Proteome of mock-infected human MRC-5 lung fibroblasts (1 to 422 of 5918)

MRC-5 is a non-transformed human fetal lung fibroblast line. It is used here as a host that does not support replication of the ChAdOx1 nCoV-19 vaccine vector. These cells were grown to confluence in serum-containing medium and mock infected, so they provide the uninfected baseline for an infection time course. Proteins were quantified by tandem mass tag labelling.

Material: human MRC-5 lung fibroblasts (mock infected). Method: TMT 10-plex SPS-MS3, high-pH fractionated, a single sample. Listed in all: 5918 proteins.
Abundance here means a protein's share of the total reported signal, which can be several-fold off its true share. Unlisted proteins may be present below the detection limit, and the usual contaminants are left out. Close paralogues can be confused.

AHNAK: 15000 ppm; MYH9: 12000 ppm; FLNA: 7900 ppm; ACTA2: 6600 ppm; VIM: 6400 ppm; FLNC: 5400 ppm; TLN1: 5200 ppm; VCL: 5000 ppm; DYNC1H1: 4700 ppm; PKM: 4200 ppm; PLEC: 4100 ppm; TUBB: 4000 ppm; GAPDH: 3600 ppm; EEF1A1: 3500 ppm; HSP90AB1: 3400 ppm; MSN: 3200 ppm; ACTN4: 3100 ppm; ANXA2: 2900 ppm; ANXA6: 2900 ppm; EEF2: 2800 ppm.
RRBP1: 2700 ppm; TAGLN: 2700 ppm; HSPA8: 2700 ppm; SPTAN1: 2600 ppm; ENO1: 2500 ppm; HSPA5: 2500 ppm; CFL1: 2400 ppm; P4HB: 2400 ppm; ANXA5: 2400 ppm; ACTN1: 2400 ppm; PRKDC: 2400 ppm; MYOF: 2300 ppm; PPIA: 2200 ppm; COL6A3: 2200 ppm; YWHAZ: 2100 ppm; COL12A1: 2100 ppm; LRP1: 2000 ppm; CALR: 2000 ppm; FKBP10: 1900 ppm; SPTBN1: 1900 ppm.
PGK1: 1900 ppm; CKAP4: 1900 ppm; CALD1: 1900 ppm; IQGAP1: 1900 ppm; PRDX6: 1900 ppm; MAP1B: 1800 ppm; VCP: 1800 ppm; HSP90B1: 1800 ppm; FLNB: 1700 ppm; EEA1: 1600 ppm; GCN1: 1600 ppm; CANX: 1600 ppm; LGALS1: 1600 ppm; CAP1: 1500 ppm; ACLY: 1500 ppm; HSP90AA1: 1500 ppm; MYLK: 1500 ppm; CALU: 1500 ppm; HDLBP: 1500 ppm; FASN: 1500 ppm.
PRDX1: 1500 ppm; MYH10: 1500 ppm; THBS1: 1500 ppm; COPA: 1400 ppm; G6PD: 1400 ppm; YWHAE: 1400 ppm; EHD2: 1400 ppm; MVP: 1400 ppm; LMNA: 1400 ppm; UBR4: 1400 ppm; HSPA9: 1400 ppm; KTN1: 1400 ppm; EPRS1: 1400 ppm; SEPTIN11: 1400 ppm; LDHA: 1400 ppm; STIP1: 1300 ppm; NES: 1300 ppm; TAGLN2: 1300 ppm; UTRN: 1300 ppm; FN1: 1300 ppm.
ANXA1: 1300 ppm; HSPB1: 1300 ppm; HSPA4: 1200 ppm; EIF4G1: 1200 ppm; IGF2R: 1200 ppm; EIF4A1: 1200 ppm; GDI2: 1200 ppm; RAI14: 1200 ppm; CCT5: 1200 ppm; CCT8: 1200 ppm; GOLGA4: 1200 ppm; TNC: 1200 ppm; GSN: 1200 ppm; HNRNPM: 1200 ppm; ALDOA: 1200 ppm; UCHL1: 1100 ppm; ATP5F1A: 1100 ppm; UBA1: 1100 ppm; PDIA3: 1100 ppm; ATP2A2: 1100 ppm.
KIF5B: 1100 ppm; NPM1: 1100 ppm; RPS27A: 1100 ppm; PLIN3: 1100 ppm; COL1A1: 1100 ppm; NCL: 1100 ppm; BCAP31: 1100 ppm; SYNE1: 1100 ppm; CNN3: 1100 ppm; LASP1: 1000 ppm; MYO1C: 1000 ppm; EEF1G: 1000 ppm; PALM2AKAP2: 1000 ppm; CORO1C: 1000 ppm; TALDO1: 1000 ppm; GOLGB1: 1000 ppm; HNRNPU: 1000 ppm; PDE5A: 1000 ppm; PGAM1: 1000 ppm; COPB2: 1000 ppm.
CCT3: 1000 ppm; CD44: 1000 ppm; NPEPPS: 990 ppm; XRCC6: 980 ppm; AP2B1: 980 ppm; COPB1: 970 ppm; ITGB1: 970 ppm; ATP5F1B: 960 ppm; PFKP: 960 ppm; IPO5: 960 ppm; CAVIN1: 960 ppm; TKT: 950 ppm; PLS3: 950 ppm; PPP2R1A: 950 ppm; LRPPRC: 950 ppm; CKAP5: 940 ppm; COL1A2: 940 ppm; AP2A1: 930 ppm; PDIA4: 930 ppm; CTNNA1: 930 ppm.
ATP2B4: 920 ppm; TUBB6: 920 ppm; CAPN2: 920 ppm; CEMIP: 920 ppm; SYNCRIP: 920 ppm; CAND1: 910 ppm; RPL4: 910 ppm; UACA: 910 ppm; KPNB1: 910 ppm; HUWE1: 900 ppm; PRPF8: 900 ppm; RANBP2: 900 ppm; UGGT1: 900 ppm; TPI1: 880 ppm; HSPD1: 880 ppm; SSB: 880 ppm; RPS2: 880 ppm; SND1: 870 ppm; CCT2: 870 ppm; DNAJC13: 870 ppm.
CTNND1: 870 ppm; PYGB: 870 ppm; GLG1: 860 ppm; TXNRD1: 850 ppm; PFN1: 850 ppm; GFPT1: 850 ppm; ASPH: 850 ppm; YWHAQ: 840 ppm; STAT1: 840 ppm; MDH2: 840 ppm; FHL2: 840 ppm; PDCD6IP: 840 ppm; RPS3: 840 ppm; RPS3A: 840 ppm; NIBAN2: 840 ppm; PSMC3: 830 ppm; LMOD1: 830 ppm; RPL5: 830 ppm; TRIO: 830 ppm; CTSD: 830 ppm.
PABPC1: 820 ppm; ACTR3: 820 ppm; CLIP1: 820 ppm; ATP1A1: 820 ppm; CLIC4: 820 ppm; AP3D1: 820 ppm; HNRNPA2B1: 820 ppm; FSCN1: 810 ppm; ROCK2: 810 ppm; BASP1: 810 ppm; AARS1: 800 ppm; RARS1: 790 ppm; PSMD2: 790 ppm; RPS10: 790 ppm; HSPH1: 780 ppm; COTL1: 780 ppm; PPIB: 780 ppm; RTCB: 780 ppm; TLN2: 770 ppm; RPL3: 770 ppm.
FERMT2: 760 ppm; HK1: 760 ppm; SVIL: 760 ppm; COPG1: 760 ppm; ADH5: 760 ppm; CAPN1: 750 ppm; PPP1R12A: 750 ppm; USP9X: 750 ppm; TPM4: 750 ppm; GANAB: 750 ppm; SERPINH1: 750 ppm; MYO1B: 750 ppm; NEXN: 740 ppm; PSMD1: 740 ppm; LARS1: 730 ppm; CTTN: 730 ppm; GARS1: 730 ppm; ZYX: 730 ppm; PSMC1: 730 ppm; SEPTIN2: 730 ppm.
CCT4: 720 ppm; ITGA1: 720 ppm; PARP1: 720 ppm; YWHAH: 720 ppm; DHX9: 710 ppm; PGD: 710 ppm; TPR: 710 ppm; PPA1: 700 ppm; HADHB: 700 ppm; YWHAB: 700 ppm; RCN1: 700 ppm; DDX1: 700 ppm; VARS1: 700 ppm; ACO1: 700 ppm; IARS1: 700 ppm; AP3B1: 700 ppm; SCP2: 690 ppm; CLIC1: 690 ppm; CDC42BPB: 690 ppm; MDH1: 690 ppm.
RTN4: 680 ppm; SEPTIN9: 670 ppm; P4HA1: 670 ppm; PSMC2: 670 ppm; PDLIM1: 670 ppm; RPLP0: 670 ppm; IMMT: 670 ppm; ASCC3: 670 ppm; RPN1: 670 ppm; CCT7: 660 ppm; HMGB1: 660 ppm; TRIM28: 660 ppm; EIF5B: 660 ppm; CYFIP1: 650 ppm; GSTO1: 650 ppm; EIF3CL: 650 ppm; SEC23A: 650 ppm; GOLGA3: 640 ppm; IDH1: 640 ppm; RPS4X: 640 ppm.
UBA6: 640 ppm; SKIC3: 640 ppm; PCBP1: 640 ppm; CAV1: 640 ppm; GSTP1: 640 ppm; USO1: 630 ppm; ATIC: 630 ppm; GDI1: 620 ppm; CSDE1: 620 ppm; ARHGDIA: 620 ppm; TPP2: 620 ppm; NUDC: 620 ppm; TNKS1BP1: 620 ppm; ITGAV: 610 ppm; S100A11: 610 ppm; ESYT1: 610 ppm; RPL6: 610 ppm; DAB2: 610 ppm; TARS1: 610 ppm; GBF1: 610 ppm.
IMPDH2: 600 ppm; DBN1: 600 ppm; SNRNP200: 600 ppm; EIF4G2: 600 ppm; HNRNPK: 600 ppm; ACSL4: 600 ppm; TXN: 590 ppm; PALLD: 590 ppm; GBP1: 590 ppm; PSMD12: 590 ppm; TXNDC5: 590 ppm; SLC25A6: 590 ppm; SEPTIN7: 590 ppm; NSF: 580 ppm; CSRP1: 580 ppm; TGM2: 580 ppm; LMAN1: 580 ppm; ST13: 580 ppm; SRRM2: 580 ppm; DARS1: 580 ppm.
DNM2: 580 ppm; XRCC5: 580 ppm; RPL10: 580 ppm; RPL7A: 580 ppm; HSD17B4: 580 ppm; PDLIM7: 580 ppm; PSMD3: 570 ppm; YARS1: 570 ppm; TOP2B: 570 ppm; ITGA2: 570 ppm; LAMC1: 570 ppm; FILIP1L: 570 ppm; RECK: 570 ppm; SERBP1: 560 ppm; TRPA1: 560 ppm; NUMA1: 560 ppm; TUFM: 560 ppm; ABCC1: 560 ppm; S100A6: 560 ppm; GSPT1: 560 ppm.
XPO1: 560 ppm; HNRNPUL2: 550 ppm; RPL13A: 550 ppm; FLII: 550 ppm; PITRM1: 550 ppm; PDIA6: 550 ppm; PARK7: 550 ppm; STOM: 550 ppm; LIMA1: 540 ppm; HNRNPD: 540 ppm; TCP1: 540 ppm; HEXB: 540 ppm; PA2G4: 540 ppm; DOCK7: 540 ppm; KLC1: 530 ppm; NUCB2: 530 ppm; ALCAM: 530 ppm; VAPA: 530 ppm; VPS35: 530 ppm; PLXNB2: 530 ppm.
H2BC21: 530 ppm; PARP4: 530 ppm; ATP13A1: 530 ppm; EEF1B2: 530 ppm; RANGAP1: 530 ppm; NNT: 530 ppm; CCT6A: 520 ppm; IPO7: 520 ppm; AKAP9: 520 ppm; RTRAF: 520 ppm; WARS1: 520 ppm; VASP: 520 ppm; ARF4: 510 ppm; LUZP1: 510 ppm; RNPEP: 510 ppm; COL6A1: 510 ppm; BZW1: 510 ppm; SF3B1: 510 ppm; SEC24D: 510 ppm; SEC23IP: 510 ppm.
GOT2: 510 ppm; NARS1: 510 ppm; PSME1: 510 ppm; TXLNA: 510 ppm; TCOF1: 510 ppm; MYH11: 500 ppm; CAD: 500 ppm; FUBP1: 500 ppm; GBE1: 500 ppm; RAB1A: 500 ppm; INF2: 500 ppm; PREP: 500 ppm; H4C1: 500 ppm; TRIP11: 500 ppm; RPS19: 500 ppm; PCYOX1: 500 ppm; THRAP3: 500 ppm; NT5E: 500 ppm; RPL10A: 500 ppm; NONO: 490 ppm.
TP53BP1: 490 ppm; ADAR: 490 ppm; CSE1L: 490 ppm; AP1G1: 490 ppm; PTPN11: 490 ppm; MIA3: 480 ppm; GLUD1: 480 ppm; LTA4H: 480 ppm; CBR1: 480 ppm; RPL7: 480 ppm; RPL30: 480 ppm; PLOD1: 480 ppm; RPN2: 480 ppm; SFPQ: 480 ppm; NRDC: 470 ppm; DSTN: 470 ppm; FARSB: 470 ppm; TJP1: 470 ppm; RAP1GDS1: 470 ppm; PSMC5: 470 ppm.
OSBP: 470 ppm; DHX29: 470 ppm; CORO1B: 460 ppm; RDX: 460 ppm; SOD1: 460 ppm; VAT1: 460 ppm; MARS1: 460 ppm; RHOA: 460 ppm; MYO18A: 460 ppm; RECQL: 460 ppm; RNH1: 460 ppm; CS: 460 ppm; MRC2: 460 ppm; ALDH18A1: 460 ppm; DDB1: 460 ppm; RPS13: 460 ppm; RAD23B: 460 ppm; OPA1: 460 ppm; UGDH: 450 ppm; GART: 450 ppm.
AKR1A1: 450 ppm; RPL24: 450 ppm.

The top of the list is dominated by actomyosin and adhesion proteins such as non-muscle myosin-9, filamins, talin and vinculin. Smooth-muscle actin, transgelin and caldesmon reflect the contractile, myofibroblast-like character of cultured lung fibroblasts. Vimentin, collagens VI and XII and the collagen-folding chaperone FKBP10 point to a matrix-producing mesenchymal cell.